**Bacillus subtilis yxaF (Uncharacterized HTH-type transcriptional regulator YxaF)**

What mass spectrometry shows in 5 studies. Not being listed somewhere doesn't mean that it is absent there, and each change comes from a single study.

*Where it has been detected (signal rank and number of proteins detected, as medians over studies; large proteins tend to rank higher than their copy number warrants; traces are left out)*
  cultured cells — #1100 of 1800 (4 studies, 970 to 1100)
  pellicle biofilm — #1700 of 2500 (1 study)

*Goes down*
  Bacillus subtilis PY79 wild-type cells; 3% ethanol (60 min) vs untreated: 2-fold (n=3)
  Bacillus subtilis PY79 cells with clean deletion of rsbRA-rsbS and all other stressosome components; 3% ethanol (60 min) vs untreated, in stressosome deletion strain: 2.1-fold (n=3)
  Bacillus subtilis PY79 cells with stop codons in rsbRA and rsbS and deletion of other stressosome components; 3% ethanol (60 min) vs untreated, in rsbRA/rsbS stop-codon strain: 1.9-fold (n=3)
  Bacillus subtilis 168 cells grown in LB; transition phase vs late exponential phase, wild type: 1.5-fold (n=4)
  pellicle biofilm of Bacillus subtilis NCIB 3610; 20 h vs 8 h of biofilm growth: 3.7-fold (n=3)
  pellicle biofilm of Bacillus subtilis NCIB 3610; 32 h vs 8 h of biofilm growth: 5.6-fold (n=3)